**PHO15 – 4-nitrophenylphosphatase in Candida albicans**

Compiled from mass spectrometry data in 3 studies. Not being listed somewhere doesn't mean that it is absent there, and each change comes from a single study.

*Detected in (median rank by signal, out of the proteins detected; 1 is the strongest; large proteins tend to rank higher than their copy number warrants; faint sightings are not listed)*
- cultured cells — #1400 of 3800 (2 studies, 690 to 2000)
- bone marrow-derived macrophages (Mus musculus with Candida albicans) — #5400 of 9300 (1 study)

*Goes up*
- 15 min copper stress vs before copper, wild type — Candida albicans cells — 1.6× (n=3)

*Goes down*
- Spider medium vs YNB minimal medium — Candida albicans SC5314 cells — 2.9× (n=4)